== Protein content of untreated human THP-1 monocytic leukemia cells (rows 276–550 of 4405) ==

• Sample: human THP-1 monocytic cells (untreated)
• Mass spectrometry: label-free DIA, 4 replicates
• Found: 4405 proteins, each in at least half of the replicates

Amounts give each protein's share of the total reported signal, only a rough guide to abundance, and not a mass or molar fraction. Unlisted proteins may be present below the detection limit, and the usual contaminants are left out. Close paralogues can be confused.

276. PARK7 (Parkinson disease protein 7) [Q99497]; 630 ppm
277. RPS10 (Small ribosomal subunit protein eS10) [P46783]; 630 ppm
278. HSPH1 (Heat shock protein 105 kDa) [Q92598]; 630 ppm
279. PFKP (ATP-dependent 6-phosphofructokinase, platelet type) [Q01813]; 630 ppm
280. TRAPPC2L (Trafficking protein particle complex subunit 2-like protein) [Q9UL33]; 630 ppm
281. SRM (Spermidine synthase) [P19623]; 620 ppm
282. PPP2R1A (Serine/threonine-protein phosphatase 2A 65 kDa regulatory subunit A alpha isoform) [P30153]; 610 ppm
283. ATP5PO (ATP synthase peripheral stalk subunit OSCP, mitochondrial) [P48047]; 610 ppm
284. MYL9 (Myosin regulatory light polypeptide 9) [P24844]; 610 ppm
285. DDX3X (ATP-dependent RNA helicase DDX3X) [O00571]; 610 ppm
286. ILF2 (Interleukin enhancer-binding factor 2) [Q12905]; 610 ppm
287. EPRS1 (Bifunctional glutamate/proline--tRNA ligase) [P07814]; 610 ppm
288. PPA1 (Inorganic pyrophosphatase) [Q15181]; 600 ppm
289. MCM2 (DNA replication licensing factor MCM2) [P49736]; 600 ppm
290. PHB1 (Prohibitin 1) [P35232]; 600 ppm
291. GAA (Lysosomal alpha-glucosidase) [P10253]; 600 ppm
292. PSMA5 (Proteasome subunit alpha type-5) [P28066]; 600 ppm
293. SURF4 (Surfeit locus protein 4) [O15260]; 600 ppm
294. ACO1 (Cytoplasmic aconitate hydratase) [P21399]; 600 ppm
295. TRIP12 (E3 ubiquitin-protein ligase TRIP12) [Q14669]; 590 ppm
296. LAP3 (Cytosol aminopeptidase) [P28838]; 590 ppm
297. ERP29 (Endoplasmic reticulum resident protein 29) [P30040]; 590 ppm
298. VCP (Transitional endoplasmic reticulum ATPase) [P55072]; 590 ppm
299. ANXA2 (Annexin A2) [P07355]; 590 ppm
300. HSPA4L (Heat shock 70 kDa protein 4L) [O95757]; 580 ppm
301. RPL27 (Large ribosomal subunit protein eL27) [P61353]; 580 ppm
302. SATB2 (DNA-binding protein SATB2) [Q9UPW6]; 580 ppm
303. GSTO1 (Glutathione S-transferase omega-1) [P78417]; 580 ppm
304. PDCD5 (Programmed cell death protein 5) [O14737]; 580 ppm
305. DPYSL2 (Dihydropyrimidinase-related protein 2) [Q16555]; 580 ppm
306. PTBP1 (Polypyrimidine tract-binding protein 1) [P26599]; 570 ppm
307. SARNP (SAP domain-containing ribonucleoprotein) [P82979]; 570 ppm
308. XRCC5 (X-ray repair cross-complementing protein 5) [P13010]; 570 ppm
309. ACADM (Medium-chain specific acyl-CoA dehydrogenase, mitochondrial) [P11310]; 570 ppm
310. RAB14 (Ras-related protein Rab-14) [P61106]; 570 ppm
311. UQCRFS1 (Cytochrome b-c1 complex subunit Rieske, mitochondrial) [P47985]; 570 ppm
312. PCBP2 (Poly(rC)-binding protein 2) [Q15366]; 570 ppm
313. SAMHD1 (Deoxynucleoside triphosphate triphosphohydrolase SAMHD1) [Q9Y3Z3]; 570 ppm
314. ATP1A1 (Sodium/potassium-transporting ATPase subunit alpha-1) [P05023]; 570 ppm
315. WASF2 (Actin-binding protein WASF2) [Q9Y6W5]; 560 ppm
316. RPL4 (Large ribosomal subunit protein uL4) [P36578]; 560 ppm
317. SSRP1 (FACT complex subunit SSRP1) [Q08945]; 560 ppm
318. CCAR2 (Cell cycle and apoptosis regulator protein 2) [Q8N163]; 560 ppm
319. PSAT1 (Phosphoserine aminotransferase) [Q9Y617]; 560 ppm
320. AK2 (Adenylate kinase 2, mitochondrial) [P54819]; 550 ppm
321. DNM1L (Dynamin-1-like protein) [O00429]; 550 ppm
322. SRSF9 (Serine/arginine-rich splicing factor 9) [Q13242]; 550 ppm
323. PCTP (Phosphatidylcholine transfer protein) [Q9UKL6]; 550 ppm
324. RMDN3 (Regulator of microtubule dynamics protein 3) [Q96TC7]; 540 ppm
325. STMN1 (Stathmin) [P16949]; 540 ppm
326. SSR4 (Translocon-associated protein subunit delta) [P51571]; 540 ppm
327. HADHB (Trifunctional enzyme subunit beta, mitochondrial) [P55084]; 540 ppm
328. EIF5 (Eukaryotic translation initiation factor 5) [P55010]; 540 ppm
329. PA2G4 (Proliferation-associated protein 2G4) [Q9UQ80]; 540 ppm
330. CFL1 (Cofilin-1) [P23528]; 540 ppm
331. PRDX3 (Thioredoxin-dependent peroxide reductase, mitochondrial) [P30048]; 540 ppm
332. PHB2 (Prohibitin-2) [Q99623]; 530 ppm
333. EIF3CL/EIF3C (Eukaryotic translation initiation factor 3 subunit C-like protein) [B5ME19]; 530 ppm
334. DDX46 (Probable ATP-dependent RNA helicase DDX46) [Q7L014]; 530 ppm
335. ECHS1 (Enoyl-CoA hydratase, mitochondrial) [P30084]; 530 ppm
336. PGD (6-phosphogluconate dehydrogenase, decarboxylating) [P52209]; 520 ppm
337. COPA (Coatomer subunit alpha) [P53621]; 520 ppm
338. HDLBP (Vigilin) [Q00341]; 520 ppm
339. PSMD12 (26S proteasome non-ATPase regulatory subunit 12) [O00232]; 520 ppm
340. EIF3A (Eukaryotic translation initiation factor 3 subunit A) [Q14152]; 520 ppm
341. HDAC1 (Histone deacetylase 1) [Q13547]; 510 ppm
342. CKB (Creatine kinase B-type) [P12277]; 510 ppm
343. CYRIB (CYFIP-related Rac1 interactor B) [Q9NUQ9]; 510 ppm
344. PLXNB2 (Plexin-B2) [O15031]; 510 ppm
345. DTYMK (Thymidylate kinase) [P23919]; 510 ppm
346. PDCD6IP (Programmed cell death 6-interacting protein) [Q8WUM4]; 510 ppm
347. COMMD10 (COMM domain-containing protein 10) [Q9Y6G5]; 500 ppm
348. WIZ (Protein Wiz) [O95785]; 500 ppm
349. TRPM4 (Transient receptor potential cation channel subfamily M member 4) [Q8TD43]; 500 ppm
350. GRWD1 (Glutamate-rich WD repeat-containing protein 1) [Q9BQ67]; 500 ppm
351. EIF4G1 (Eukaryotic translation initiation factor 4 gamma 1) [Q04637]; 500 ppm
352. COPG1 (Coatomer subunit gamma-1) [Q9Y678]; 500 ppm
353. PSMD2 (26S proteasome non-ATPase regulatory subunit 2) [Q13200]; 500 ppm
354. GPATCH1 (G patch domain-containing protein 1) [Q9BRR8]; 500 ppm
355. MYL6 (Myosin light polypeptide 6) [P60660]; 500 ppm
356. SATB1 (DNA-binding protein SATB1) [Q01826]; 490 ppm
357. UBE2A (Ubiquitin-conjugating enzyme E2 A) [P49459]; 490 ppm
358. RCC2 (Protein RCC2) [Q9P258]; 490 ppm
359. TRAP1 (Heat shock protein 75 kDa, mitochondrial) [Q12931]; 490 ppm
360. ARPC2 (Actin-related protein 2/3 complex subunit 2) [O15144]; 490 ppm
361. RPS6 (Small ribosomal subunit protein eS6) [P62753]; 490 ppm
362. CCT5 (T-complex protein 1 subunit epsilon) [P48643]; 490 ppm
363. IARS1 (Isoleucine--tRNA ligase, cytoplasmic) [P41252]; 490 ppm
364. RBM12B (RNA-binding protein 12B) [Q8IXT5]; 490 ppm
365. MATR3 (Matrin-3) [P43243]; 480 ppm
366. CHMP4B (Charged multivesicular body protein 4b) [Q9H444]; 480 ppm
367. RPLP2 (Large ribosomal subunit protein P2) [P05387]; 480 ppm
368. ATIC (Bifunctional purine biosynthesis protein ATIC) [P31939]; 480 ppm
369. NSUN4 (5-cytosine rRNA methyltransferase NSUN4) [Q96CB9]; 480 ppm
370. PRPF40A (Pre-mRNA-processing factor 40 homolog A) [O75400]; 480 ppm
371. EIF2B3 (Translation initiation factor eIF2B subunit gamma) [Q9NR50]; 480 ppm
372. IRF2BP2 (Interferon regulatory factor 2-binding protein 2) [Q7Z5L9]; 480 ppm
373. CDK6 (Cyclin-dependent kinase 6) [Q00534]; 480 ppm
374. HSPA6 (Heat shock 70 kDa protein 6) [P17066]; 470 ppm
375. TMEM177 (Transmembrane protein 177) [Q53S58]; 470 ppm
376. WDR13 (WD repeat-containing protein 13) [Q9H1Z4]; 470 ppm
377. TNPO1 (Transportin-1) [Q92973]; 470 ppm
378. PLEC (Plectin) [Q15149]; 470 ppm
379. ATP5PB (ATP synthase peripheral stalk subunit b, mitochondrial) [P24539]; 470 ppm
380. TXN (Thioredoxin) [P10599]; 470 ppm
381. MVD (Diphosphomevalonate decarboxylase) [P53602]; 470 ppm
382. CYB5R3 (NADH-cytochrome b5 reductase 3) [P00387]; 460 ppm
383. RNPEP (Aminopeptidase B) [Q9H4A4]; 460 ppm
384. WNK1 (Serine/threonine-protein kinase WNK1) [Q9H4A3]; 460 ppm
385. DDX21 (Nucleolar RNA helicase 2) [Q9NR30]; 460 ppm
386. RAB18 (Ras-related protein Rab-18) [Q9NP72]; 460 ppm
387. RBBP7 (Histone-binding protein RBBP7) [Q16576]; 460 ppm
388. SHC1 (SHC-transforming protein 1) [P29353]; 460 ppm
389. PPP2CB/PPP2CA (Serine/threonine-protein phosphatase 2A catalytic subunit beta isoform) [P62714]; 460 ppm
390. GADD45GIP1 (Large ribosomal subunit protein mL64) [Q8TAE8]; 450 ppm
391. WDR76 (WD repeat-containing protein 76) [Q9H967]; 450 ppm
392. FKBP3 (Peptidyl-prolyl cis-trans isomerase FKBP3) [Q00688]; 450 ppm
393. RRP8 (Ribosomal RNA-processing protein 8) [O43159]; 450 ppm
394. CBR1 (Carbonyl reductase [NADPH] 1) [P16152]; 450 ppm
395. IQGAP1 (Ras GTPase-activating-like protein IQGAP1) [P46940]; 450 ppm
396. CD70 (CD70 antigen) [P32970]; 440 ppm
397. NUDC (Nuclear migration protein nudC) [Q9Y266]; 440 ppm
398. EFL1 (Elongation factor-like GTPase 1) [Q7Z2Z2]; 440 ppm
399. ROCK2 (Rho-associated protein kinase 2) [O75116]; 440 ppm
400. TYMP (Thymidine phosphorylase) [P19971]; 440 ppm
401. PGAM5 (Serine/threonine-protein phosphatase PGAM5, mitochondrial) [Q96HS1]; 440 ppm
402. ALDH2 (Aldehyde dehydrogenase, mitochondrial) [P05091]; 440 ppm
403. ERP44 (Endoplasmic reticulum resident protein 44) [Q9BS26]; 440 ppm
404. IPO7 (Importin-7) [O95373]; 440 ppm
405. PSMD7 (26S proteasome non-ATPase regulatory subunit 7) [P51665]; 440 ppm
406. EIF3D (Eukaryotic translation initiation factor 3 subunit D) [O15371]; 440 ppm
407. UQCRC2 (Cytochrome b-c1 complex subunit 2, mitochondrial) [P22695]; 440 ppm
408. ETFB (Electron transfer flavoprotein subunit beta) [P38117]; 440 ppm
409. PTPN12 (Tyrosine-protein phosphatase non-receptor type 12) [Q05209]; 440 ppm
410. SH3BGRL (Adapter SH3BGRL) [O75368]; 430 ppm
411. DBNL (Drebrin-like protein) [Q9UJU6]; 430 ppm
412. SRSF2 (Serine/arginine-rich splicing factor 2) [Q01130]; 430 ppm
413. HADHA (Trifunctional enzyme subunit alpha, mitochondrial) [P40939]; 430 ppm
414. NUP210 (Nuclear pore membrane glycoprotein 210) [Q8TEM1]; 430 ppm
415. RHOA (Transforming protein RhoA) [P61586]; 430 ppm
416. ACSL5 (Long-chain-fatty-acid--CoA ligase 5) [Q9ULC5]; 430 ppm
417. LDHB (L-lactate dehydrogenase B chain) [P07195]; 430 ppm
418. NDUFA13 (NADH dehydrogenase [ubiquinone] 1 alpha subcomplex subunit 13) [Q9P0J0]; 430 ppm
419. SUPT16H (FACT complex subunit SPT16) [Q9Y5B9]; 420 ppm
420. DEF6 (Differentially expressed in FDCP 6 homolog) [Q9H4E7]; 420 ppm
421. FERMT3 (Fermitin family homolog 3) [Q86UX7]; 420 ppm
422. PSMA2 (Proteasome subunit alpha type-2) [P25787]; 420 ppm
423. RBM14 (RNA-binding protein 14) [Q96PK6]; 420 ppm
424. GSS (Glutathione synthetase) [P48637]; 420 ppm
425. DHX15 (ATP-dependent RNA helicase DHX15) [O43143]; 420 ppm
426. PSMB3 (Proteasome subunit beta type-3) [P49720]; 420 ppm
427. PEX6 (Peroxisomal ATPase PEX6) [Q13608]; 420 ppm
428. ESYT2 (Extended synaptotagmin-2) [A0FGR8]; 420 ppm
429. PRTN3 (Myeloblastin) [P24158]; 420 ppm
430. SRP14 (Signal recognition particle 14 kDa protein) [P37108]; 410 ppm
431. TIMM50 (Mitochondrial import inner membrane translocase subunit TIM50) [Q3ZCQ8]; 410 ppm
432. PCK2 (Phosphoenolpyruvate carboxykinase [GTP], mitochondrial) [Q16822]; 410 ppm
433. PTPN1 (Tyrosine-protein phosphatase non-receptor type 1) [P18031]; 410 ppm
434. AHCYL1 (S-adenosylhomocysteine hydrolase-like protein 1) [O43865]; 410 ppm
435. PSMB4 (Proteasome subunit beta type-4) [P28070]; 410 ppm
436. MTHFD1 (C-1-tetrahydrofolate synthase, cytoplasmic) [P11586]; 410 ppm
437. PFKL (ATP-dependent 6-phosphofructokinase, liver type) [P17858]; 410 ppm
438. IMMT (MICOS complex subunit MIC60) [Q16891]; 410 ppm
439. RPS15A (Small ribosomal subunit protein uS8) [P62244]; 410 ppm
440. SNX2 (Sorting nexin-2) [O60749]; 410 ppm
441. DEK (Protein DEK) [P35659]; 410 ppm
442. PRPF31 (U4/U6 small nuclear ribonucleoprotein Prp31) [Q8WWY3]; 410 ppm
443. APBB1IP (Amyloid beta A4 precursor protein-binding family B member 1-interacting protein) [Q7Z5R6]; 400 ppm
444. SPCS2 (Signal peptidase complex subunit 2) [Q15005]; 400 ppm
445. PSME2 (Proteasome activator complex subunit 2) [Q9UL46]; 400 ppm
446. VPS28 (Vacuolar protein sorting-associated protein 28 homolog) [Q9UK41]; 400 ppm
447. ACTN1 (Alpha-actinin-1) [P12814]; 400 ppm
448. ATP6V1A (V-type proton ATPase catalytic subunit A) [P38606]; 400 ppm
449. VPS35 (Vacuolar protein sorting-associated protein 35) [Q96QK1]; 400 ppm
450. FARSB (Phenylalanine--tRNA ligase beta subunit) [Q9NSD9]; 400 ppm
451. IARS2 (Isoleucine--tRNA ligase, mitochondrial) [Q9NSE4]; 400 ppm
452. SMU1 (WD40 repeat-containing protein SMU1) [Q2TAY7]; 400 ppm
453. OLA1 (Obg-like ATPase 1) [Q9NTK5]; 400 ppm
454. XRN2 (5'-3' exoribonuclease 2) [Q9H0D6]; 400 ppm
455. RUVBL1 (RuvB-like 1) [Q9Y265]; 400 ppm
456. COLGALT1 (Procollagen galactosyltransferase 1) [Q8NBJ5]; 390 ppm
457. NSF (Vesicle-fusing ATPase) [P46459]; 390 ppm
458. TMX1 (Thioredoxin-related transmembrane protein 1) [Q9H3N1]; 390 ppm
459. WDR36 (WD repeat-containing protein 36) [Q8NI36]; 390 ppm
460. TOPBP1 (DNA topoisomerase 2-binding protein 1) [Q92547]; 390 ppm
461. DDX56 (Probable ATP-dependent RNA helicase DDX56) [Q9NY93]; 390 ppm
462. GARS1 (Glycine--tRNA ligase) [P41250]; 390 ppm
463. EIF3B (Eukaryotic translation initiation factor 3 subunit B) [P55884]; 390 ppm
464. SFXN3 (Sideroflexin-3) [Q9BWM7]; 390 ppm
465. ITCH (E3 ubiquitin-protein ligase Itchy homolog) [Q96J02]; 390 ppm
466. PPP1CA (Serine/threonine-protein phosphatase PP1-alpha catalytic subunit) [P62136]; 390 ppm
467. PDCD4 (Programmed cell death protein 4) [Q53EL6]; 390 ppm
468. ATP5PD (ATP synthase peripheral stalk subunit d, mitochondrial) [O75947]; 390 ppm
469. SRRM2 (Serine/arginine repetitive matrix protein 2) [Q9UQ35]; 390 ppm
470. LARS2 (Leucine--tRNA ligase, mitochondrial) [Q15031]; 390 ppm
471. PUM1 (Pumilio homolog 1) [Q14671]; 380 ppm
472. POLE (DNA polymerase epsilon catalytic subunit A) [Q07864]; 380 ppm
473. PPP1R12C (Protein phosphatase 1 regulatory subunit 12C) [Q9BZL4]; 380 ppm
474. ALS2 (Alsin) [Q96Q42]; 380 ppm
475. CAD (Multifunctional protein CAD) [P27708]; 380 ppm
476. AP1M1 (AP-1 complex subunit mu-1) [Q9BXS5]; 380 ppm
477. ARMC1 (Armadillo repeat-containing protein 1) [Q9NVT9]; 380 ppm
478. PRDX4 (Peroxiredoxin-4) [Q13162]; 380 ppm
479. IQGAP3 (Ras GTPase-activating-like protein IQGAP3) [Q86VI3]; 380 ppm
480. DPP3 (Dipeptidyl peptidase 3) [Q9NY33]; 380 ppm
481. GALNT1 (Polypeptide N-acetylgalactosaminyltransferase 1) [Q10472]; 380 ppm
482. RRBP1 (Ribosome-binding protein 1) [Q9P2E9]; 380 ppm
483. PSMD4 (26S proteasome non-ATPase regulatory subunit 4) [P55036]; 380 ppm
484. PPIE (Peptidyl-prolyl cis-trans isomerase E) [Q9UNP9]; 370 ppm
485. USP47 (Ubiquitin carboxyl-terminal hydrolase 47) [Q96K76]; 370 ppm
486. ITGB1 (Integrin beta-1) [P05556]; 370 ppm
487. PARP1 (Poly [ADP-ribose] polymerase 1) [P09874]; 370 ppm
488. PSMC3 (26S proteasome regulatory subunit 6A) [P17980]; 370 ppm
489. NOP58 (Nucleolar protein 58) [Q9Y2X3]; 370 ppm
490. MEF2D (Myocyte-specific enhancer factor 2D) [Q14814]; 370 ppm
491. MAN2B1 (Lysosomal alpha-mannosidase) [O00754]; 370 ppm
492. SF3B2 (Splicing factor 3B subunit 2) [Q13435]; 370 ppm
493. CLEC11A (C-type lectin domain family 11 member A) [Q9Y240]; 370 ppm
494. SERPINH1 (Serpin H1) [P50454]; 370 ppm
495. SEC61B (Protein transport protein Sec61 subunit beta) [P60468]; 370 ppm
496. CAPZB (F-actin-capping protein subunit beta) [P47756]; 370 ppm
497. YARS1 (Tyrosine--tRNA ligase, cytoplasmic) [P54577]; 370 ppm
498. DNAJB11 (DnaJ homolog subfamily B member 11) [Q9UBS4]; 370 ppm
499. ATP5F1C (ATP synthase F(1) complex subunit gamma, mitochondrial) [P36542]; 370 ppm
500. TMT1B (Thiol S-methyltransferase TMT1B) [Q6UX53]; 370 ppm
501. RNPS1 (RNA-binding protein with serine-rich domain 1) [Q15287]; 370 ppm
502. ZMPSTE24 (CAAX prenyl protease 1 homolog) [O75844]; 360 ppm
503. ACIN1 (Apoptotic chromatin condensation inducer in the nucleus) [Q9UKV3]; 360 ppm
504. SPTAN1 (Spectrin alpha chain, non-erythrocytic 1) [Q13813]; 360 ppm
505. RPL36 (Large ribosomal subunit protein eL36) [Q9Y3U8]; 360 ppm
506. NDUFB4 (NADH dehydrogenase [ubiquinone] 1 beta subcomplex subunit 4) [O95168]; 360 ppm
507. TST (Thiosulfate sulfurtransferase) [Q16762]; 360 ppm
508. NT5DC2 (5'-nucleotidase domain-containing protein 2) [Q9H857]; 360 ppm
509. RARS1 (Arginine--tRNA ligase, cytoplasmic) [P54136]; 360 ppm
510. ATP5F1D (ATP synthase F(1) complex subunit delta, mitochondrial) [P30049]; 360 ppm
511. PTPRC (Receptor-type tyrosine-protein phosphatase C) [P08575]; 360 ppm
512. RPL31 (Large ribosomal subunit protein eL31) [P62899]; 360 ppm
513. GART (Trifunctional purine biosynthetic protein adenosine-3) [P22102]; 360 ppm
514. SNRPB (Small nuclear ribonucleoprotein-associated proteins B and B') [P14678]; 360 ppm
515. CEP170 (Centrosomal protein of 170 kDa) [Q5SW79]; 360 ppm
516. MT-CO2 (Cytochrome c oxidase subunit 2) [P00403]; 360 ppm
517. FARSA (Phenylalanine--tRNA ligase alpha subunit) [Q9Y285]; 360 ppm
518. RAD50 (DNA repair protein RAD50) [Q92878]; 350 ppm
519. GTF3C1 (General transcription factor 3C polypeptide 1) [Q12789]; 350 ppm
520. LARS1 (Leucine--tRNA ligase, cytoplasmic) [Q9P2J5]; 350 ppm
521. PREP (Prolyl endopeptidase) [P48147]; 350 ppm
522. PCYT2 (Ethanolamine-phosphate cytidylyltransferase) [Q99447]; 350 ppm
523. CTSZ (Cathepsin Z) [Q9UBR2]; 350 ppm
524. PNP (Purine nucleoside phosphorylase) [P00491]; 350 ppm
525. GRK2 (Beta-adrenergic receptor kinase 1) [P25098]; 350 ppm
526. FMR1 (Fragile X messenger ribonucleoprotein 1) [Q06787]; 350 ppm
527. CEBPZ (CCAAT/enhancer-binding protein zeta) [Q03701]; 350 ppm
528. ABCF2 (ATP-binding cassette sub-family F member 2) [Q9UG63]; 350 ppm
529. CHD4 (Chromodomain-helicase-DNA-binding protein 4) [Q14839]; 350 ppm
530. DARS1 (Aspartate--tRNA ligase, cytoplasmic) [P14868]; 350 ppm
531. GOT1 (Aspartate aminotransferase, cytoplasmic) [P17174]; 350 ppm
532. PSPC1 (Paraspeckle component 1) [Q8WXF1]; 350 ppm
533. YLPM1 (YLP motif-containing protein 1) [P49750]; 350 ppm
534. GIGYF2 (GRB10-interacting GYF protein 2) [Q6Y7W6]; 350 ppm
535. AP3B1 (AP-3 complex subunit beta-1) [O00203]; 340 ppm
536. RAB10 (Ras-related protein Rab-10) [P61026]; 340 ppm
537. TTLL12 (Tubulin--tyrosine ligase-like protein 12) [Q14166]; 340 ppm
538. FBXO3 (F-box only protein 3) [Q9UK99]; 340 ppm
539. RTN4 (Reticulon-4) [Q9NQC3]; 340 ppm
540. SLC2A1 (Solute carrier family 2, facilitated glucose transporter member 1) [P11166]; 340 ppm
541. CAPN1 (Calpain-1 catalytic subunit) [P07384]; 340 ppm
542. EIF3I (Eukaryotic translation initiation factor 3 subunit I) [Q13347]; 340 ppm
543. UTP20 (Small subunit processome component 20 homolog) [O75691]; 340 ppm
544. RAB11B (Ras-related protein Rab-11B) [Q15907]; 340 ppm
545. RUVBL2 (RuvB-like 2) [Q9Y230]; 340 ppm
546. TECR (Very-long-chain enoyl-CoA reductase) [Q9NZ01]; 340 ppm
547. UBE2V2 (Ubiquitin-conjugating enzyme E2 variant 2) [Q15819]; 340 ppm
548. RPS14 (Small ribosomal subunit protein uS11) [P62263]; 340 ppm
549. MACF1 (Microtubule-actin cross-linking factor 1, isoforms 1/2/3/4/5) [Q9UPN3]; 340 ppm
550. ITGAL (Integrin alpha-L) [P20701]; 340 ppm